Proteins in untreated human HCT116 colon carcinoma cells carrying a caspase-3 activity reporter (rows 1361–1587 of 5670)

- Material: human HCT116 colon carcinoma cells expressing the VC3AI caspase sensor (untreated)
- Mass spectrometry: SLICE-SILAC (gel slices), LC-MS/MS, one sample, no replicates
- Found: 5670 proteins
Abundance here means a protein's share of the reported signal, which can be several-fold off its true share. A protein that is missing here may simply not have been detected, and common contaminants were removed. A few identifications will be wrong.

rank,gene,protein name,abundance (ppm)
1361,AP1B1,AP-1 complex subunit beta-1,92
1362,CPSF3,Cleavage and polyadenylation specificity factor subunit 3,92
1363,NMT1,Glycylpeptide N-tetradecanoyltransferase 1,92
1364,B2M,Beta-2-microglobulin,92
1365,LYPLAL1,Lysophospholipase-like protein 1,92
1366,DNAJC11,DnaJ homolog subfamily C member 11,92
1367,ALDH3A2,Aldehyde dehydrogenase family 3 member A2,92
1368,QDPR,Dihydropteridine reductase,92
1369,HCFC1,Host cell factor 1,92
1370,NAPRT,Nicotinate phosphoribosyltransferase,92
1371,FXR2,RNA-binding protein FXR2,92
1372,NDUFV1,"NADH dehydrogenase [ubiquinone] flavoprotein 1, mitochondrial",92
1373,GOLGA7,Golgin subfamily A member 7,92
1374,SMARCC1,SWI/SNF complex subunit SMARCC1,91
1375,UQCR10,Cytochrome b-c1 complex subunit 9,91
1376,FKBP2,Peptidyl-prolyl cis-trans isomerase FKBP2,91
1377,ERLIN1,Erlin-1,91
1378,MPST,3-mercaptopyruvate sulfurtransferase,91
1379,ILKAP,Integrin-linked kinase-associated serine/threonine phosphatase 2C,91
1380,EEA1,Early endosome antigen 1,91
1381,TBL2,Transducin beta-like protein 2,91
1382,DSG2,Desmoglein-2,90
1383,TBRG4,FAST kinase domain-containing protein 4,90
1384,TRMT10C,tRNA methyltransferase 10 homolog C,90
1385,CARM1,Histone-arginine methyltransferase CARM1,90
1386,PMPCA,Mitochondrial-processing peptidase subunit alpha,90
1387,GNG12,Guanine nucleotide-binding protein G(I)/G(S)/G(O) subunit gamma-12,90
1388,MAT2B,Methionine adenosyltransferase 2 subunit beta,90
1389,PSPC1,Paraspeckle component 1,90
1390,UTP20,Small subunit processome component 20 homolog,90
1391,HK2,Hexokinase-2,90
1392,OAS3,2'-5'-oligoadenylate synthase 3,90
1393,PCNP,PEST proteolytic signal-containing nuclear protein,90
1394,EBNA1BP2,Probable rRNA-processing protein EBP2,89
1395,GNPDA1,Glucosamine-6-phosphate deaminase 1,89
1396,FAF2,FAS-associated factor 2,89
1397,RPL39P5/RPL39,Putative ribosomal protein eL39-like 5,89
1398,CCDC6,Coiled-coil domain-containing protein 6,89
1399,LRRFIP1,Leucine-rich repeat flightless-interacting protein 1,89
1400,ISOC1,Isochorismatase domain-containing protein 1,89
1401,MVD,Diphosphomevalonate decarboxylase,89
1402,DNAJC8,DnaJ homolog subfamily C member 8,89
1403,NT5DC1,5'-nucleotidase domain-containing protein 1,89
1404,UBQLN1,Ubiquilin-1,89
1405,PDLIM1,PDZ and LIM domain protein 1,89
1406,AHCTF1,Protein ELYS,89
1407,ARFIP1,Arfaptin-1,89
1408,BLMH,Bleomycin hydrolase,89
1409,RPS29,Small ribosomal subunit protein uS14,89
1410,CSNK1A1/CSNK1A1L,Casein kinase I isoform alpha,89
1411,PPP4R3A,Serine/threonine-protein phosphatase 4 regulatory subunit 3A,88
1412,DHRS7,Dehydrogenase/reductase SDR family member 7,88
1413,PTRH2,"Peptidyl-tRNA hydrolase 2, mitochondrial",88
1414,MRPS7,Small ribosomal subunit protein uS7m,88
1415,PLOD1,"Procollagen-lysine,2-oxoglutarate 5-dioxygenase 1",88
1416,SPAG9,C-Jun-amino-terminal kinase-interacting protein 4,88
1417,MTA1,Metastasis-associated protein MTA1,88
1418,LAD1,Ladinin-1,88
1419,STK39,STE20/SPS1-related proline-alanine-rich protein kinase,88
1420,UBTF,Nucleolar transcription factor 1,88
1421,WDR77,Methylosome protein WDR77,88
1422,SERPINB1,Leukocyte elastase inhibitor,88
1423,RPL26,Large ribosomal subunit protein uL24,88
1424,KDELR1,ER lumen protein-retaining receptor 1,87
1425,XPOT,Exportin-T,87
1426,NAE1,NEDD8-activating enzyme E1 regulatory subunit,87
1427,PGP,Glycerol-3-phosphate phosphatase,87
1428,ELP2,Elongator complex protein 2,87
1429,SAE1,SUMO-activating enzyme subunit 1,87
1430,SLC2A1,"Solute carrier family 2, facilitated glucose transporter member 1",87
1431,OPA1,"Dynamin-like GTPase OPA1, mitochondrial",87
1432,SART1,U4/U6.U5 tri-snRNP-associated protein 1,87
1433,FAM162A,Protein FAM162A,87
1434,RBM12,RNA-binding protein 12,87
1435,SYMPK,Symplekin,86
1436,CAB39,Calcium-binding protein 39,86
1437,ACSL4,Long-chain-fatty-acid--CoA ligase 4,86
1438,VRK1,Serine/threonine-protein kinase VRK1,86
1439,VAMP3,Vesicle-associated membrane protein 3,85
1440,CLDN3,Claudin-3,85
1441,MRPL37,Large ribosomal subunit protein mL37,85
1442,NUDCD2,NudC domain-containing protein 2,85
1443,SLC25A24,Mitochondrial adenyl nucleotide antiporter SLC25A24,85
1444,PACSIN2,Protein kinase C and casein kinase substrate in neurons protein 2,85
1445,NOB1,RNA-binding protein NOB1,85
1446,TUBB6,Tubulin beta-6 chain,85
1447,SCARB2,Lysosome membrane protein 2,84
1448,BPNT1,"3'(2'),5'-bisphosphate nucleotidase 1",84
1449,BTAF1,TATA-binding protein-associated factor 172,84
1450,PIK3C3,Phosphatidylinositol 3-kinase catalytic subunit type 3,84
1451,RPP30,Ribonuclease P protein subunit p30,84
1452,STK26,Serine/threonine-protein kinase 26,84
1453,PSMB4,Proteasome subunit beta type-4,83
1454,HUWE1,E3 ubiquitin-protein ligase HUWE1,83
1455,THUMPD1,THUMP domain-containing protein 1,83
1456,VASP,Vasodilator-stimulated phosphoprotein,83
1457,RDH11,Retinol dehydrogenase 11,83
1458,SRXN1,Sulfiredoxin-1,83
1459,SLC38A2,Sodium-coupled neutral amino acid symporter 2,83
1460,MSH2,DNA mismatch repair protein Msh2,83
1461,GMFB,Glia maturation factor beta,83
1462,AGK,"Acylglycerol kinase, mitochondrial",83
1463,DDX52,Probable ATP-dependent RNA helicase DDX52,83
1464,CD2AP,CD2-associated protein,82
1465,MSH6,DNA mismatch repair protein Msh6,82
1466,NOL10,Nucleolar protein 10,82
1467,DHCR24,Delta(24)-sterol reductase,82
1468,PIR,Pirin,82
1469,DDX56,Probable ATP-dependent RNA helicase DDX56,82
1470,RBP1,Retinol-binding protein 1,82
1471,ADK,Adenosine kinase,82
1472,IST1,IST1 homolog,82
1473,SRPRA,Signal recognition particle receptor subunit alpha,82
1474,OSTC,Oligosaccharyltransferase complex subunit OSTC,82
1475,IRF2BPL,Probable E3 ubiquitin-protein ligase IRF2BPL,81
1476,PTCD3,Small ribosomal subunit protein mS39,81
1477,ATP1B3,Sodium/potassium-transporting ATPase subunit beta-3,81
1478,TOMM40,Mitochondrial import receptor subunit TOM40 homolog,81
1479,UFM1,Ubiquitin-fold modifier 1,80
1480,RPL7L1,Ribosomal protein uL30-like,80
1481,DCAF1,DDB1- and CUL4-associated factor 1,80
1482,TP53BP1,TP53-binding protein 1,80
1483,ZYX,Zyxin,80
1484,UTP18,U3 small nucleolar RNA-associated protein 18 homolog,80
1485,NDUFA5,NADH dehydrogenase [ubiquinone] 1 alpha subcomplex subunit 5,80
1486,SRPK1,SRSF protein kinase 1,80
1487,BAIAP2,BAR/IMD domain-containing adapter protein 2,79
1488,BMS1,Ribosome biogenesis protein BMS1 homolog,79
1489,PDCD10,Programmed cell death protein 10,79
1490,UTP4,U3 small nucleolar RNA-associated protein 4 homolog,79
1491,PPP4C,Serine/threonine-protein phosphatase 4 catalytic subunit,79
1492,ATP6V1C1,V-type proton ATPase subunit C 1,78
1493,MTM1,Myotubularin,78
1494,TUBG1/TUBG2,Tubulin gamma-1 chain,78
1495,RLIG1,RNA ligase 1,78
1496,MOB1A,MOB kinase activator 1A,77
1497,SGPL1,Sphingosine-1-phosphate lyase 1,77
1498,TECR,Very-long-chain enoyl-CoA reductase,77
1499,UCHL5,Ubiquitin carboxyl-terminal hydrolase isozyme L5,77
1500,MRPL1,Large ribosomal subunit protein uL1m,77
1501,PLAA,Phospholipase A-2-activating protein,77
1502,NSUN5,28S rRNA (cytosine-C(5))-methyltransferase,77
1503,DPP9,Dipeptidyl peptidase 9,77
1504,PFAS,Phosphoribosylformylglycinamidine synthase,77
1505,PFDN1,Prefoldin subunit 1,77
1506,DRG1,Developmentally-regulated GTP-binding protein 1,77
1507,ESRP1,Epithelial splicing regulatory protein 1,76
1508,SH3BGRL,Adapter SH3BGRL,76
1509,DNTTIP2,Deoxynucleotidyltransferase terminal-interacting protein 2,76
1510,NUP188,Nucleoporin NUP188,76
1511,ABCD3,ATP-binding cassette sub-family D member 3,76
1512,CISD2,CDGSH iron-sulfur domain-containing protein 2,76
1513,RAB3GAP2,Rab3 GTPase-activating protein non-catalytic subunit,76
1514,MGST3,"Glutathione S-transferase 3, mitochondrial",76
1515,CDK5RAP3,CDK5 regulatory subunit-associated protein 3,76
1516,RFC2,Replication factor C subunit 2,76
1517,GNL3L,Guanine nucleotide-binding protein-like 3-like protein,76
1518,MPHOSPH10,U3 small nucleolar ribonucleoprotein protein MPP10,75
1519,POLR1C,DNA-directed RNA polymerases I and III subunit RPAC1,75
1520,SPTLC1,Serine palmitoyltransferase 1,75
1521,KRR1,KRR1 small subunit processome component homolog,75
1522,ATRIP,ATR-interacting protein,75
1523,GNL2,Nucleolar GTP-binding protein 2,75
1524,CTBP1,C-terminal-binding protein 1,75
1525,PGRMC2,Membrane-associated progesterone receptor component 2,75
1526,GNG5,Guanine nucleotide-binding protein G(I)/G(S)/G(O) subunit gamma-5,75
1527,SEC22B,Vesicle-trafficking protein SEC22b,75
1528,BUD31,Protein BUD31 homolog,75
1529,ANP32E,Acidic leucine-rich nuclear phosphoprotein 32 family member E,75
1530,PSPH,Phosphoserine phosphatase,75
1531,NCAPH,Condensin complex subunit 2,75
1532,NDUFA13,NADH dehydrogenase [ubiquinone] 1 alpha subcomplex subunit 13,75
1533,COIL,Coilin,75
1534,PRRC2A,Protein PRRC2A,75
1535,ABCF3,ATP-binding cassette sub-family F member 3,75
1536,CPT1A,"Carnitine O-palmitoyltransferase 1, liver isoform",75
1537,SDSL,Serine dehydratase-like,74
1538,AP1M1,AP-1 complex subunit mu-1,74
1539,DDX20,Probable ATP-dependent RNA helicase DDX20,74
1540,CPSF1,Cleavage and polyadenylation specificity factor subunit 1,74
1541,ASS1,Argininosuccinate synthase,74
1542,PCYT2,Ethanolamine-phosphate cytidylyltransferase,74
1543,GIT1,ARF GTPase-activating protein GIT1,74
1544,KDM3B,Lysine-specific demethylase 3B,74
1545,HDAC1,Histone deacetylase 1,74
1546,PAIP1,Polyadenylate-binding protein-interacting protein 1,74
1547,ABCF2,ATP-binding cassette sub-family F member 2,73
1548,PCID2,PCI domain-containing protein 2,73
1549,PMM2,Phosphomannomutase 2,73
1550,SMARCD2,SWI/SNF-related matrix-associated actin-dependent regulator of chromatin subfamily D member 2,73
1551,OGFR,Opioid growth factor receptor,73
1552,ACSL5,Long-chain-fatty-acid--CoA ligase 5,73
1553,RMDN1,Regulator of microtubule dynamics protein 1,73
1554,UCHL3,Ubiquitin carboxyl-terminal hydrolase isozyme L3,73
1555,PLOD3,Multifunctional procollagen lysine hydroxylase and glycosyltransferase LH3,73
1556,MDC1,Mediator of DNA damage checkpoint protein 1,73
1557,GTF2F1,General transcription factor IIF subunit 1,73
1558,CUL2,Cullin-2,73
1559,GNAS,Guanine nucleotide-binding protein G(s) subunit alpha isoforms XLas,73
1560,NKRF,NF-kappa-B-repressing factor,72
1561,PTGR1,Prostaglandin reductase 1,72
1562,COPS7A,COP9 signalosome complex subunit 7a,72
1563,SCRN1,Secernin-1,72
1564,PPP6R3,Serine/threonine-protein phosphatase 6 regulatory subunit 3,72
1565,PUM3,Pumilio homolog 3,72
1566,NOP10,H/ACA ribonucleoprotein complex subunit 3,72
1567,FKBP5,Peptidyl-prolyl cis-trans isomerase FKBP5,72
1568,SNX1,Sorting nexin-1,72
1569,VBP1,Prefoldin subunit 3,72
1570,BRIX1,Ribosome biogenesis protein BRX1 homolog,72
1571,PDLIM7,PDZ and LIM domain protein 7,71
1572,COPE,Coatomer subunit epsilon,71
1573,UBE2Z,Ubiquitin-conjugating enzyme E2 Z,71
1574,HSPA14,Heat shock 70 kDa protein 14,71
1575,CLIP1,CAP-Gly domain-containing linker protein 1,71
1576,VAPB,Vesicle-associated membrane protein-associated protein B/C,71
1577,DNAJC3,DnaJ homolog subfamily C member 3,71
1578,PDXK,Pyridoxal kinase,71
1579,FTO,Alpha-ketoglutarate-dependent dioxygenase FTO,71
1580,DNAJC9,DnaJ homolog subfamily C member 9,71
1581,DBNL,Drebrin-like protein,71
1582,PPP3R1,Calcineurin subunit B type 1,71
1583,ARL3,ADP-ribosylation factor-like protein 3,71
1584,ABHD14B,Putative protein-lysine deacylase ABHD14B,71
1585,SF3B5,Splicing factor 3B subunit 5,71
1586,POLRMT,"DNA-directed RNA polymerase, mitochondrial",71
1587,PCYOX1,Prenylcysteine oxidase 1,71